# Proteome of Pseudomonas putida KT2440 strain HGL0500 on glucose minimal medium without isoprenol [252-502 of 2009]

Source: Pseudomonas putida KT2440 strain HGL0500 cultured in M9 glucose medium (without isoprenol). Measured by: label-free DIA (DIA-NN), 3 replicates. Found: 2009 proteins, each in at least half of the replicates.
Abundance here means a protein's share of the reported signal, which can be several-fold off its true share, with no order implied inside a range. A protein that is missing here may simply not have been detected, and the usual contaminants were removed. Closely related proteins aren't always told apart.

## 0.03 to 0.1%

| symbol | protein |
| --- | --- |
| accA | Acetyl-coenzyme A carboxylase carboxyl transferase subunit alpha |
| accB | Biotin carboxyl carrier protein of acetyl-CoA carboxylase |
| acnA-II | aconitate hydratase |
| alaC | Aminotransferase |
| algB | Alginate biosynthesis transcriptional regulatory protein AlgB |
| algP | Transcriptional regulatory protein AlgP |
| amgK | N-acetylmuramate/N-acetylglucosamine kinase |
| amn | AMP nucleosidase |
| ansB | Glutaminase-asparaginase |
| arcC | Carbamate kinase |
| argB | Acetylglutamate kinase |
| argF | Ornithine carbamoyltransferase |
| argJ | Arginine biosynthesis bifunctional protein ArgJ |
| aroA | 3-phosphoshikimate 1-carboxyvinyltransferase |
| aroB | 3-dehydroquinate synthase |
| aroF-I | Phospho-2-dehydro-3-deoxyheptonate aldolase |
| artJ | L-arginine ABC transporter-periplasmic binding subunit |
| asd | Aspartate-semialdehyde dehydrogenase |
| atpC | ATP synthase epsilon chain |
| atpH | ATP synthase subunit delta |
| bamA | Outer membrane protein assembly factor BamA |
| bamB | Outer membrane protein assembly factor BamB |
| bamD | Outer membrane protein assembly factor BamD |
| bfr |  |
| braF |  |
| cheA | Chemotaxis protein CheA |
| cheW |  |
| clpP | ATP-dependent Clp protease proteolytic subunit |
| cmk | Cytidylate kinase |
| coaD | Phosphopantetheine adenylyltransferase |
| cobW | Protein CobW |
| ctpA | Carboxy-terminal-processing protease |
| cyoA | Ubiquinol oxidase subunit 2 |
| cyoB | Cytochrome bo(3) ubiquinol oxidase subunit 1 |
| cysD | Sulfate adenylyltransferase subunit 2 |
| cysH | Adenosine 5'-phosphosulfate reductase |
| cysP |  |
| cysS | Cysteine--tRNA ligase |
| dapB | 4-hydroxy-tetrahydrodipicolinate reductase |
| dapC | N-succinyl-L,L-diaminopimelate aminotransferase alternative |
| dapD | 2,3,4,5-tetrahydropyridine-2,6-dicarboxylate N-succinyltransferase |
| davT | 5-aminovalerate aminotransferase DavT |
| dcd | dCTP deaminase |
| der | GTPase Der |
| dksA | RNA polymerase-binding transcription factor DksA |
| dppA-III | Dipeptide ABC transporter-periplasmic binding protein |
| dppA-IV | Periplasmic dipeptide transport protein |
| fabB | 3-oxoacyl-[acyl-carrier-protein] synthase 1 |
| fadD |  |
| fbp | Fructose-1,6-bisphosphatase class 1 |
| ffh | Signal recognition particle protein |
| fklB-I | Peptidyl-prolyl cis-trans isomerase |
| fklB-II | Peptidyl-prolyl cis-trans isomerase |
| fleQ | Transcriptional regulator FleQ |
| frr | Ribosome-recycling factor |
| ftsA | Cell division protein FtsA |
| ftsH | ATP-dependent zinc metalloprotease FtsH |
| fur | Ferric uptake regulation protein |
| galU | UTP--glucose-1-phosphate uridylyltransferase |
| gatA | Glutamyl-tRNA(Gln) amidotransferase subunit A |
| gatB | Aspartyl/glutamyl-tRNA(Asn/Gln) amidotransferase subunit B |
| gcvP1 | Glycine dehydrogenase (decarboxylating) 1 |
| gcvT-I | aminomethyltransferase |
| gdhA | Glutamate dehydrogenase |
| glk | Glucokinase |
| glnE | Bifunctional glutamine synthetase adenylyltransferase/adenylyl-removing enzyme |
| glnK | Activator of NRII(GlnL/NtrB) phosphatase |
| glnS | Glutamine--tRNA ligase |
| gloA | Lactoylglutathione lyase |
| gltD | Glutamate synthase (NADPH) beta subunit |
| gltX | Glutamate--tRNA ligase |
| glyQ | Glycine--tRNA ligase alpha subunit |
| gor | Glutathione reductase |
| greA | Transcription elongation factor GreA |
| grpE | Protein GrpE |
| hemB | Delta-aminolevulinic acid dehydratase |
| hemL | Glutamate-1-semialdehyde 2,1-aminomutase |
| hemY |  |
| hflC | Protein HflC |
| hflK | Protein HflK |
| hisA | 1-(5-phosphoribosyl)-5-[(5-phosphoribosylamino)methylideneamino] imidazole-4-carboxamide isomerase |
| hisC | Histidinol-phosphate aminotransferase |
| hisD | Histidinol dehydrogenase |
| hisG | ATP phosphoribosyltransferase |
| hisS | Histidine--tRNA ligase |
| hisZ | ATP phosphoribosyltransferase regulatory subunit |
| hscA | Chaperone protein HscA homolog |
| hslU | ATP-dependent protease ATPase subunit HslU |
| hupN | DNA-binding protein HU, form N |
| hyuC | N-carbamoyl-beta-alanine amidohydrolase/allantoine amidohydrolase 2 |
| icd | Isocitrate dehydrogenase [NADP] |
| ilvN |  |
| infC | Translation initiation factor IF-3 |
| iscS | Cysteine desulfurase IscS |
| ispG | 4-hydroxy-3-methylbut-2-en-1-yl diphosphate synthase (flavodoxin) |
| katG | Catalase-peroxidase |
| kguK | 2-ketogluconokinase |
| lepA | Elongation factor 4 |
| leuB | 3-isopropylmalate dehydrogenase |
| leuC | 3-isopropylmalate dehydratase large subunit |
| leuD | 3-isopropylmalate dehydratase small subunit |
| lon-1 |  |
| lptE | LPS-assembly lipoprotein LptE |
| lpxC | UDP-3-O-acyl-N-acetylglucosamine deacetylase |
| lysA-II | Diaminopimelate decarboxylase |
| metH | Methionine synthase |
| metK | S-adenosylmethionine synthase |
| metZ | O-succinylhomoserine sulfhydrylase |
| mfd | Transcription-repair-coupling factor |
| minD | Septum site-determining protein MinD |
| mmsA-I | methylmalonate-semialdehyde dehydrogenase (CoA acylating) |
| mpl | UDP-N-acetylmuramate--L-alanyl-gamma-D-glutamyl-meso-2,6-diaminoheptandioate ligase |
| mqo2 | Probable malate:quinone oxidoreductase 2 |
| mreB | Cell shape-determining protein MreB |
| msrA | Peptide methionine sulfoxide reductase MsrA |
| murA | UDP-N-acetylglucosamine 1-carboxyvinyltransferase |
| murE | UDP-N-acetylmuramoyl-L-alanyl-D-glutamate--2,6-diaminopimelate ligase |
| mutS | DNA mismatch repair protein MutS |
| nadC | Probable nicotinate-nucleotide pyrophosphorylase [carboxylating] |
| nadE | NH(3)-dependent NAD(+) synthetase |
| nrdB | Ribonucleoside-diphosphate reductase subunit beta |
| nuoB | NADH-quinone oxidoreductase subunit B |
| nusG | Transcription termination/antitermination protein NusG |
| ompH |  |
| opgG | Glucans biosynthesis protein G |
| oprH | Outer membrane protein H1 |
| oprQ | Outer-membrane porin D |
| parC | DNA topoisomerase 4 subunit A |
| parE | DNA topoisomerase 4 subunit B |
| pdxJ | Pyridoxine 5'-phosphate synthase |
| petA | Ubiquinol-cytochrome c reductase iron-sulfur subunit |
| pgi2 | Glucose-6-phosphate isomerase 2 |
| pheA | Bifunctional chorismate mutase/prephenate dehydratase |
| pheS | Phenylalanine--tRNA ligase alpha subunit |
| pmbA | Regulatory protease |
| polA | DNA polymerase I |
| potG |  |
| ppiC-II | Peptidyl-prolyl cis-trans isomerase C (Rotamase C) |
| ppk | Polyphosphate kinase |
| ppnP | Pyrimidine/purine nucleoside phosphorylase |
| ppx | Exopolyphosphatase |
| PP_0018 | TIGR04255 family protein |
| PP_0129 | diguanylate cyclase |
| PP_0181 | TIGR02647 family protein |
| PP_0235 | Peroxidase |
| PP_0287 | AsmA domain-containing protein |
| PP_0596 | Omega-amino acid--pyruvate aminotransferase |
| PP_0750 | Aminopeptidase |
| PP_0753 | Lipoprotein |
| PP_0766 | DUF1329 domain-containing protein |
| PP_0998 | DUF5064 domain-containing protein |
| PP_1157 | Acetolactate synthase |
| PP_1238 | Lipoprotein |
| PP_1291 | PhoH family protein |
| PP_1325 | Lipoprotein |
| PP_1347 | Glutathione S-transferase family protein |
| PP_1430 | Probable periplasmic serine endoprotease DegP-like |
| PP_1478 | Xenobiotic reductase |
| PP_1776 | Alginate biosynthesis protein AlgA |
| PP_1780 | Mannosyltransferase |
| PP_1787 | Tetratricopeptide repeat protein |
| PP_1876 | ATP/GTP-binding protein of the AAA+ family |
| PP_2084 | Putative 4-hydroxy-4-methyl-2-oxoglutarate aldolase |
| PP_2217 | enoyl-CoA hydratase |
| PP_2304 | Periplasmic chaperone PpiD |
| PP_2320 | L,D-TPase catalytic domain-containing protein |
| PP_2364 | Peptidase M14 domain-containing protein |
| PP_2648 | Universal stress protein family |
| PP_3234 | Heat shock protein, HSP20 family |
| PP_3248 | Dyp-type peroxidase family protein |
| PP_3382 | Gluconate 2-dehydrogenase cytochrome c subunit |
| PP_3383 | Gluconate 2-dehydrogenase flavoprotein subunit |
| PP_3384 | Gluconate 2-dehydrogenase gamma subunit |
| PP_3496 | Endoribonuclease L-PSP |
| PP_3593 | Amino acid ABC transporter, periplasmic binding protein |
| PP_3662 | AMP nucleosidase |
| PP_3904 | Uncharacterized protein |
| PP_4203 | Electron transfer flavoprotein-ubiquinone oxidoreductase |
| PP_4259 | Iron-sulfur cluster-binding protein |
| PP_4260 | FixH family protein |
| PP_4448 | Helicase HerA central domain-containing protein |
| PP_4506 | Putative NAD(P)H nitroreductase |
| PP_4545 | Beta-ketodecanoyl-(Acyl-carrier-protein) synthase |
| PP_4573 | ATPase, AAA family |
| PP_4588 | Oxidoreductase (Nitroreductase family) |
| PP_4684 | Aminoglycoside phosphotransferase domain-containing protein |
| PP_4798 | Membrane-bound lytic murein transglycosylase |
| PP_4867 | Branched-chain amino acid ABC transporter, periplasmic amino acid-binding protein (BraC-like) |
| PP_4944 | Carbamoyltransferase |
| PP_4981 | UPF0312 protein PP_4981 |
| PP_5007 | Polyhydroxyalkanoate granule-associated protein GA2 |
| PP_5024 | Amino acid ABC transporter, periplasmic amino acid-binding protein |
| PP_5077 | SPOR domain-containing protein |
| PP_5112 | Processin peptidase |
| pqqB | Coenzyme PQQ synthesis protein B |
| proA | Gamma-glutamyl phosphate reductase |
| proB | Glutamate 5-kinase |
| proI | Pyrroline-5-carboxylate reductase |
| prpC | Citrate synthase |
| purC | Phosphoribosylaminoimidazole-succinocarboxamide synthase |
| purD | Phosphoribosylamine--glycine ligase |
| purM | Phosphoribosylformylglycinamidine cyclo-ligase |
| putA | Bifunctional protein PutA |
| pydA | dihydrouracil dehydrogenase (NAD(+)) |
| pyrC | Dihydroorotase |
| qor-I | NADPH:quinone reductase |
| rapA | RNA polymerase-associated protein RapA |
| rdgC | Recombination-associated protein RdgC |
| recA | Protein RecA |
| relA | GTP pyrophosphokinase |
| rhlE | ATP-dependent RNA helicase RhlE |
| ribAB-I | 3,4-dihydroxy-2-butanone 4-phosphate synthase |
| rmlB |  |
| rpe | Ribulose-phosphate 3-epimerase |
| rplV | Large ribosomal subunit protein uL22 |
| rpmA | Large ribosomal subunit protein bL27 |
| rpmC | Large ribosomal subunit protein uL29 |
| rpmF | Large ribosomal subunit protein bL32 |
| rpmG | Large ribosomal subunit protein bL33 |
| rpoN | RNA polymerase sigma-54 factor |
| rpsO | Small ribosomal subunit protein uS15 |
| rpsT | Small ribosomal subunit protein bS20 |
| secY | Protein translocase subunit SecY |
| serB | Phosphoserine phosphatase |
| serC | Phosphoserine aminotransferase |
| speA | Biosynthetic arginine decarboxylase |
| speC | ornithine decarboxylase |
| spoT | guanosine-3',5'-bis(diphosphate) 3'-diphosphatase |
| spuE | Spermidine/putrescine ABC transporter-periplasmic subunit |
| srmB | ATP-dependent DEAD-box RNA helicase require for 50S ribosomal subunit biogenesis |
| sseA | 3-mercaptopyruvate sulfurtransferase |
| sthA | Soluble pyridine nucleotide transhydrogenase |
| suhB | Inositol-1-monophosphatase |
| surA | Chaperone SurA |
| tal | Transaldolase |
| thiC | Phosphomethylpyrimidine synthase |
| thiG | Thiazole synthase |
| tolC | Agglutination protein |
| topA | DNA topoisomerase 1 |
| trpA | Tryptophan synthase alpha chain |
| trpC | Indole-3-glycerol phosphate synthase |
| trpE | Anthranilate synthase component 1 |
| trpS | Tryptophan--tRNA ligase |
| trx-1 |  |
| trxB | Thioredoxin reductase |
| ubiE | Ubiquinone/menaquinone biosynthesis C-methyltransferase UbiE |
| ubiG | Ubiquinone biosynthesis O-methyltransferase |
| upp | Uracil phosphoribosyltransferase |
| ycgR | Flagellar brake protein YcgR |
| ychF | Ribosome-binding ATPase YchF |
| zipA | Cell division protein ZipA |